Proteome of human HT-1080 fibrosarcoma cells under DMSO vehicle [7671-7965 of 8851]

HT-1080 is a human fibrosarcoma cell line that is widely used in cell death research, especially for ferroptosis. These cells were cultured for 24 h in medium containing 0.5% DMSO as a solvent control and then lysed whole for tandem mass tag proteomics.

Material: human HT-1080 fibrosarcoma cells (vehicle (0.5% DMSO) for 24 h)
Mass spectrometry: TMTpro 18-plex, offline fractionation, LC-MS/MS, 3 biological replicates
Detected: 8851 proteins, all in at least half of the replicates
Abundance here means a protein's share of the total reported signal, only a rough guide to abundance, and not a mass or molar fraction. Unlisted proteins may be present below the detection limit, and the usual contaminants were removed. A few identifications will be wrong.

Rank	Gene	Description	Share (ppm)
7671	TRNAU1AP	tRNA selenocysteine 1-associated protein 1	1.6
7672	MLLT6	Protein AF-17	1.6
7673	ZNF639	Zinc finger protein 639	1.6
7674	TCEANC2	Isoform of Q96MN5, Transcription elongation factor A N-terminal and central domain containing 2	1.6
7675	KATNIP	Katanin-interacting protein	1.6
7676	HDAC5	Histone deacetylase 5	1.6
7677	ZBTB49	Zinc finger and BTB domain-containing protein 49	1.6
7678	MPHOSPH9	M-phase phosphoprotein 9	1.6
7679	CBLB	E3 ubiquitin-protein ligase CBL-B	1.6
7680	GATA6	Transcription factor GATA-6	1.6
7681	SAGE1	Sarcoma antigen 1	1.6
7682	FDX2	Ferredoxin-2, mitochondrial	1.6
7683	LDAF1	Lipid droplet assembly factor 1	1.6
7684	FHIP2B	FHF complex subunit HOOK-interacting protein 2B	1.6
7685	DMWD	Dystrophia myotonica WD repeat-containing protein	1.6
7686	MIER2	Mesoderm induction early response protein 2	1.6
7687	MAP3K5	Isoform of Q99683, mitogen-activated protein kinase kinase kinase	1.6
7688	CEP72	Centrosomal protein of 72 kDa	1.6
7689	BCL9	B-cell CLL/lymphoma 9 protein	1.6
7690	PLCB1	1-phosphatidylinositol 4,5-bisphosphate phosphodiesterase beta-1	1.6
7691	ZBTB17	Zinc finger and BTB domain-containing protein 17	1.6
7692	LPCAT3	Lysophospholipid acyltransferase 5	1.6
7693	IRX2	Iroquois-class homeodomain protein IRX-2	1.6
7694	GFOD2	Glucose-fructose oxidoreductase domain-containing protein 2	1.5
7695	TMEM131L	Isoform of A2VDJ0, Transmembrane 131 like	1.5
7696	CALR3	Calreticulin-3	1.5
7697	SLC16A2	Monocarboxylate transporter 8	1.5
7698	THBS4	Thrombospondin-4	1.5
7699	ANKRD39	Ankyrin repeat domain-containing protein 39	1.5
7700	TMBIM1	Protein lifeguard 3	1.5
7701	LRR1	Leucine-rich repeat protein 1	1.5
7702	ARL13B	Isoform of Q3SXY8, ADP ribosylation factor like GTPase 13B	1.5
7703	DCAF5	DDB1- and CUL4-associated factor 5	1.5
7704	AXIN1	Axin-1	1.5
7705	METTL15	12S rRNA N(4)-cytidine methyltransferase METTL15	1.5
7706	MITD1	MIT domain-containing protein 1	1.5
7707	PYGO1	Pygopus homolog 1	1.5
7708	GEM	GTP-binding protein GEM	1.5
7709	ZNF282	Zinc finger protein 282	1.5
7710	ANAPC16	Anaphase-promoting complex subunit 16	1.5
7711	SESN1	Sestrin-1	1.5
7712	DPF1	Isoform of Q92782, Double PHD fingers 1	1.5
7713	CGB3	Choriogonadotropin subunit beta 3	1.5
7714	BCDIN3D	RNA 5'-monophosphate methyltransferase	1.5
7715	APLF	Aprataxin and PNK-like factor	1.5
7716	PCTP	Isoform of Q9UKL6, Phosphatidylcholine transfer protein	1.5
7717	THUMPD2	U6 snRNA (guanine-N(2))-methyltransferase THUMPD2	1.5
7718	DPF3	Zinc finger protein DPF3	1.5
7719	PACC1	Proton-activated chloride channel	1.5
7720	PTF1A	Isoform of Q7RTS3, Pancreas associated transcription factor 1a	1.5
7721	ATG14	Beclin 1-associated autophagy-related key regulator	1.5
7722	MAML3	Mastermind-like protein 3	1.5
7723	NUDT8	Mitochondrial coenzyme A diphosphatase NUDT8	1.5
7724	TAF11	Transcription initiation factor TFIID subunit 11	1.5
7725	RNF19A	E3 ubiquitin-protein ligase RNF19A	1.5
7726	NLGN2	Neuroligin-2	1.5
7727	NKX3-1	Homeobox protein Nkx-3.1	1.5
7728	TMEM53	Transmembrane protein 53	1.5
7729	VPS54	Vacuolar protein sorting-associated protein 54	1.5
7730	AURKAIP1	Small ribosomal subunit protein mS38	1.5
7731	TTMP	TPA-induced transmembrane protein	1.5
7732	PLAAT3	Phospholipase A and acyltransferase 3	1.5
7733	FZD7	Frizzled-7	1.5
7734	PBLD	Phenazine biosynthesis-like domain-containing protein	1.5
7735	PAGE1	P antigen family member 1	1.5
7736	IFT27	Intraflagellar transport protein 27 homolog	1.5
7737	UST	Uronyl 2-sulfotransferase	1.5
7738	LMLN	Leishmanolysin-like peptidase	1.5
7739	AGAP1	Isoform of Q9UPQ3, ArfGAP with GTPase domain, ankyrin repeat and PH domain 1	1.5
7740	SETD9	SET domain-containing protein 9	1.5
7741	GPSM2	Isoform of P81274, G protein signaling modulator 2	1.5
7742	SCNM1	Sodium channel modifier 1	1.5
7743	NES	Nestin	1.5
7744	BBS4	BBSome complex member BBS4	1.5
7745	MUS81	Structure-specific endonuclease subunit MUS81	1.5
7746	POLR3K	DNA-directed RNA polymerase III subunit RPC10	1.5
7747	RBKS	Ribokinase	1.5
7748	SSH2	Isoform of Q76I76, protein-serine/threonine phosphatase	1.5
7749	RABIF	Guanine nucleotide exchange factor MSS4	1.5
7750	FBXO5	F-box only protein 5	1.5
7751	ZFAND3	AN1-type zinc finger protein 3	1.5
7752	SNAPC5	snRNA-activating protein complex subunit 5	1.5
7753	POC1B	POC1 centriolar protein homolog B	1.5
7754	FAM13A	Protein FAM13A	1.5
7755	ZC4H2	Zinc finger C4H2 domain-containing protein	1.5
7756	UGT8	2-hydroxyacylsphingosine 1-beta-galactosyltransferase	1.4
7757	SEPTIN6	Septin-6	1.4
7758	KLHL36	Kelch-like protein 36	1.4
7759	PRXL2B	Isoform of Q8TBF2, Peroxiredoxin like 2B	1.4
7760	NFE2L1	Endoplasmic reticulum membrane sensor NFE2L1	1.4
7761	WEE1	Wee1-like protein kinase	1.4
7762	ZUP1	Zinc finger-containing ubiquitin peptidase 1	1.4
7763	SEMA3F	Semaphorin-3F	1.4
7764	SSBP2	Isoform of P81877, Single stranded DNA binding protein 2	1.4
7765	LONRF2	LON peptidase N-terminal domain and RING finger protein 2	1.4
7766	ACTN2	Isoform of P35609, Actinin alpha 2	1.4
7767	FSTL3	Follistatin-related protein 3	1.4
7768	RNFT2	E3 ubiquitin-protein ligase RNFT2	1.4
7769	FRMD3	FERM domain-containing protein 3	1.4
7770	PDE5A	cGMP-specific 3',5'-cyclic phosphodiesterase	1.4
7771	BBS1	BBSome complex member BBS1	1.4
7772	CYTH3	Cytohesin-3	1.4
7773	UBALD1	UBA-like domain-containing protein 1	1.4
7774	TFDP2	Transcription factor Dp-2	1.4
7775	TMEM38B	Trimeric intracellular cation channel type B	1.4
7776	SLC8A1	Sodium/calcium exchanger 1	1.4
7777	SELENON	Selenoprotein N	1.4
7778	YJU2B	Probable splicing factor YJU2B	1.4
7779	CLUAP1	Isoform of Q96AJ1, Clusterin associated protein 1	1.4
7780	NMRK1	Isoform of Q9NWW6, Nicotinamide riboside kinase 1	1.4
7781	MAML2	Mastermind-like protein 2	1.4
7782	GPNMB	Isoform of Q14956, Glycoprotein nmb	1.4
7783	LAT2	Linker for activation of T-cells family member 2	1.4
7784	FAT4	Isoform of Q6V0I7, FAT atypical cadherin 4	1.4
7785	LRATD2	Protein LRATD2	1.4
7786	NBPF9	NBPF family member NBPF9	1.4
7787	FBXO42	F-box only protein 42	1.4
7788	TNRC6C	Trinucleotide repeat-containing gene 6C protein	1.4
7789	FUNDC1	FUN14 domain-containing protein 1	1.4
7790	LOXL1	Lysyl oxidase homolog 1	1.4
7791	RTTN	Rotatin	1.4
7792	IFT46	Intraflagellar transport protein 46 homolog	1.4
7793	BCAM	Basal cell adhesion molecule	1.4
7794	ELOVL7	Very long chain fatty acid elongase 7	1.4
7795	PLSCR3	Phospholipid scramblase 3	1.4
7796	MIER3	Mesoderm induction early response protein 3	1.4
7797	NEK6	Isoform of Q9HC98, NIMA related kinase 6	1.4
7798	PATJ	Isoform of Q8NI35, PATJ crumbs cell polarity complex component	1.4
7799	TPRN	Taperin	1.4
7800	KCTD17	BTB/POZ domain-containing protein KCTD17	1.4
7801	SEMA6B	Semaphorin-6B	1.4
7802	PTPA	Serine/threonine-protein phosphatase 2A activator	1.4
7803	DGKD	Diacylglycerol kinase delta	1.4
7804	KLHL4	Kelch-like protein 4	1.4
7805	ZBTB18	Zinc finger and BTB domain-containing protein 18	1.4
7806	COL1A2	Collagen alpha-2(I) chain	1.4
7807	NAB1	NGFI-A-binding protein 1	1.4
7808	ZNF284	Zinc finger protein 284	1.4
7809	TCEA2	Transcription elongation factor A protein 2	1.4
7810	TRIM35	E3 ubiquitin-protein ligase TRIM35	1.4
7811	NAT14	Probable N-acetyltransferase 14	1.4
7812	GPATCH3	G patch domain-containing protein 3	1.4
7813	DOLPP1	Dolichyldiphosphatase 1	1.3
7814	ZSCAN25	Zinc finger and SCAN domain-containing protein 25	1.3
7815	EMILIN1	EMILIN-1	1.3
7816	PAFAH2	Platelet-activating factor acetylhydrolase 2, cytoplasmic	1.3
7817	WIPI1	WD repeat domain phosphoinositide-interacting protein 1	1.3
7818	HUWE1	Isoform of Q7Z6Z7, HECT-type E3 ubiquitin transferase	1.3
7819	ZNF302	Zinc finger protein 302	1.3
7820	WHAMM	WASP homolog-associated protein with actin, membranes and microtubules	1.3
7821	MAF1	Isoform of Q9H063, Repressor of RNA polymerase III transcription MAF1	1.3
7822	TGFBI	Transforming growth factor-beta-induced protein ig-h3	1.3
7823	C1orf122	Uncharacterized protein C1orf122	1.3
7824	POLI	DNA polymerase iota	1.3
7825	ITPKA	Inositol-trisphosphate 3-kinase A	1.3
7826	ATF4	Cyclic AMP-dependent transcription factor ATF-4	1.3
7827	ZNF408	Zinc finger protein 408	1.3
7828	ZBTB12	Zinc finger and BTB domain-containing protein 12	1.3
7829	CDR2L	Cerebellar degeneration-related protein 2-like	1.3
7830	METTL21A	Isoform of Q8WXB1, Methyltransferase 21A, HSPA lysine	1.3
7831	TMEM154	Transmembrane protein 154	1.3
7832	TRPT1	tRNA 2'-phosphotransferase 1	1.3
7833	WDR53	WD repeat-containing protein 53	1.3
7834	PCGF6	Polycomb group RING finger protein 6	1.3
7835	GPR176	G-protein coupled receptor 176	1.3
7836	MAFK	Transcription factor MafK	1.3
7837	MTFR2	Mitochondrial fission regulator 2	1.3
7838	EIF4EBP2	Eukaryotic translation initiation factor 4E-binding protein 2	1.3
7839	ABITRAM	Protein Abitram	1.3
7840	KIAA1549	UPF0606 protein KIAA1549	1.3
7841	THAP3	THAP domain-containing protein 3	1.3
7842	ZNF692	Zinc finger protein 692	1.3
7843	OSBP2	Oxysterol-binding protein 2	1.3
7844	KLHL18	Kelch-like protein 18	1.3
7845	TMEM54	Transmembrane protein 54	1.3
7846	MPPE1	Metallophosphoesterase 1	1.3
7847	CNTRL	Centriolin	1.3
7848	HOXC8	Homeobox protein Hox-C8	1.3
7849	ZFPM1	Zinc finger protein ZFPM1	1.3
7850	ZNF394	Zinc finger protein 394	1.3
7851	TMEM106C	Transmembrane protein 106C	1.3
7852	NFATC3	Nuclear factor of activated T-cells, cytoplasmic 3	1.3
7853	ZNF202	Zinc finger protein 202	1.3
7854	CENPP	Centromere protein P	1.3
7855	FUCA1	Tissue alpha-L-fucosidase	1.3
7856	PTPN18	Tyrosine-protein phosphatase non-receptor type 18	1.3
7857	ZCCHC14	Isoform of Q8WYQ9, Zinc finger CCHC-type containing 14	1.3
7858	MTMR4	Phosphatidylinositol-3,5-bisphosphate 3-phosphatase MTMR4	1.3
7859	ZDHHC8	Palmitoyltransferase ZDHHC8	1.3
7860	ZNF227	Zinc finger protein 227	1.3
7861	ATP10D	Phospholipid-transporting ATPase VD	1.3
7862	COQ10B	Coenzyme Q-binding protein COQ10 homolog B, mitochondrial	1.3
7863	MED20	Mediator of RNA polymerase II transcription subunit 20	1.3
7864	CEP63	Centrosomal protein of 63 kDa	1.3
7865	RNF166	E3 ubiquitin-protein ligase RNF166	1.3
7866	ZNF770	Zinc finger protein 770	1.3
7867	TOMM40L	Mitochondrial import receptor subunit TOM40B	1.3
7868	LRP11	Low-density lipoprotein receptor-related protein 11	1.3
7869	TXNIP	Thioredoxin-interacting protein	1.3
7870	HACE1	E3 ubiquitin-protein ligase HACE1	1.3
7871	RHOF	Rho-related GTP-binding protein RhoF	1.3
7872	SMUG1	Single-strand selective monofunctional uracil DNA glycosylase	1.3
7873	MINDY2	Ubiquitin carboxyl-terminal hydrolase MINDY-2	1.3
7874	ZNF45	Zinc finger protein 45	1.3
7875	IFIT1	Antiviral innate immune response effector IFIT1	1.2
7876	TMEM94	Isoform of Q12767, Transmembrane protein 94	1.2
7877	IGF1	Insulin-like growth factor 1	1.2
7878	IGFBP6	Insulin-like growth factor-binding protein 6	1.2
7879	TTLL5	Isoform of Q6EMB2, Tubulin tyrosine ligase like 5	1.2
7880	YAF2	YY1-associated factor 2	1.2
7881	BICC1	Protein bicaudal C homolog 1	1.2
7882	SNAI1	Zinc finger protein SNAI1	1.2
7883	ZNF581	Zinc finger protein 581	1.2
7884	RELT	Tumor necrosis factor receptor superfamily member 19L	1.2
7885	TBRG1	Transforming growth factor beta regulator 1	1.2
7886	MCEE	Methylmalonyl-CoA epimerase, mitochondrial	1.2
7887	SGSM3	Small G protein signaling modulator 3	1.2
7888	RGS4	Regulator of G-protein signaling 4	1.2
7889	GSE1	Genetic suppressor element 1	1.2
7890	SETD5	Isoform of Q9C0A6, SET domain containing 5	1.2
7891	OAS1	Isoform of P00973, 2'-5' oligoadenylate synthase	1.2
7892	WDSUB1	WD repeat, SAM and U-box domain-containing protein 1	1.2
7893	ACVR2A	Activin receptor type-2A	1.2
7894	ZC3H12A	Endoribonuclease ZC3H12A	1.2
7895	ZGRF1	5'-3' DNA helicase ZGRF1	1.2
7896	ZNF189	Zinc finger protein 189	1.2
7897	MZT1	Mitotic-spindle organizing protein 1	1.2
7898	IFTAP	Intraflagellar transport-associated protein	1.2
7899	UBTD2	Ubiquitin domain-containing protein 2	1.2
7900	SFR1	Swi5-dependent recombination DNA repair protein 1 homolog	1.2
7901	ZNF440	Zinc finger protein 440	1.2
7902	FUT4	Alpha-(1,3)-fucosyltransferase 4	1.2
7903	SLC25A29	Mitochondrial basic amino acids transporter	1.2
7904	MLLT3	Protein AF-9	1.2
7905	JRKL	Jerky protein homolog-like	1.2
7906	PLXDC2	Plexin domain-containing protein 2	1.2
7907	TAF1A	TATA box-binding protein-associated factor RNA polymerase I subunit A	1.2
7908	CAPS	Calcyphosin	1.2
7909	RFK	Riboflavin kinase	1.2
7910	PPP1R16A	Protein phosphatase 1 regulatory subunit 16A	1.2
7911	ULBP3	UL16-binding protein 3	1.2
7912	CMPK2	UMP-CMP kinase 2, mitochondrial	1.2
7913	GLIS3	Zinc finger protein GLIS3	1.2
7914	SLFN11	Schlafen family member 11	1.2
7915	NIPA1	Magnesium transporter NIPA1	1.2
7916	PDGFC	Platelet-derived growth factor C	1.2
7917	DPY19L3	Protein C-mannosyl-transferase DPY19L3	1.2
7918	SFT2D3	Vesicle transport protein SFT2C	1.2
7919	C1QTNF3-AMACR	C1QTNF3-AMACR readthrough, C1QTNF3-AMACR readthrough (NMD candidate)	1.2
7920	MFSD14B	Hippocampus abundant transcript-like protein 1	1.2
7921	PICK1	PRKCA-binding protein	1.2
7922	SLC35G2	Solute carrier family 35 member G2	1.2
7923	PGGHG	Isoform of Q32M88, Protein-glucosylgalactosylhydroxylysine glucosidase	1.2
7924	AKTIP	AKT-interacting protein	1.2
7925	DISC1	Disrupted in schizophrenia 1 protein	1.2
7926	MAPDA	N6-Methyl-AMP deaminase	1.2
7927	TNK2	Isoform of Q07912, non-specific protein-tyrosine kinase	1.2
7928	ELF4	ETS-related transcription factor Elf-4	1.2
7929	RARA	Isoform of P10276, Retinoic acid receptor alpha	1.2
7930	LRRK1	Leucine-rich repeat serine/threonine-protein kinase 1	1.2
7931	IL1A	Interleukin-1 alpha	1.2
7932	SNRK	SNF-related serine/threonine-protein kinase	1.2
7933	KBTBD8	Kelch repeat and BTB domain-containing protein 8	1.1
7934	MCOLN2	Mucolipin-2	1.1
7935	POSTN	Periostin	1.1
7936	TMEM184B	Transmembrane protein 184B	1.1
7937	CA13	Carbonic anhydrase 13	1.1
7938	ELOVL6	Very long chain fatty acid elongase 6	1.1
7939	CPLANE1	Isoform of Q9H799, Ciliogenesis and planar polarity effector complex subunit 1	1.1
7940	CENPT	Centromere protein T	1.1
7941	ZNF850	Zinc finger protein 850	1.1
7942	APOL6	Apolipoprotein L6	1.1
7943	GADD45A	Growth arrest and DNA damage-inducible protein GADD45 alpha	1.1
7944	TRAF4	TNF receptor-associated factor 4	1.1
7945	VAMP8	Vesicle-associated membrane protein 8	1.1
7946	KCNG1	Voltage-gated potassium channel regulatory subunit KCNG1	1.1
7947	SLC35D1	Nucleotide sugar transporter SLC35D1	1.1
7948	MEGF9	Multiple epidermal growth factor-like domains protein 9	1.1
7949	MFSD12	Major facilitator superfamily domain-containing protein 12	1.1
7950	XRCC2	DNA repair protein XRCC2	1.1
7951	CTDSP2	Carboxy-terminal domain RNA polymerase II polypeptide A small phosphatase 2	1.1
7952	POTEF	POTE ankyrin domain family member F	1.1
7953	UBE2G2	Ubiquitin-conjugating enzyme E2 G2	1.1
7954	AASDH	Beta-alanine-activating enzyme	1.1
7955	SYTL2	Isoform of Q9HCH5, Synaptotagmin like 2	1.1
7956	TXNDC16	Thioredoxin domain-containing protein 16	1.1
7957	TERF1	Isoform of P54274, Telomeric repeat-binding factor	1.1
7958	COMMD8	COMM domain-containing protein 8	1.1
7959	BCL7B	Isoform of Q9BQE9, B-cell CLL/lymphoma 7B, isoform CRA_a	1.1
7960	ARRDC3	Arrestin domain-containing protein 3	1.1
7961	RXYLT1	Ribitol-5-phosphate xylosyltransferase 1	1.1
7962	EDA2R	Tumor necrosis factor receptor superfamily member 27	1.1
7963	RNF26	E3 ubiquitin-protein ligase RNF26	1.1
7964	SIGIRR	Single Ig IL-1-related receptor	1.1
7965	ATP13A2	Polyamine-transporting ATPase 13A2	1.1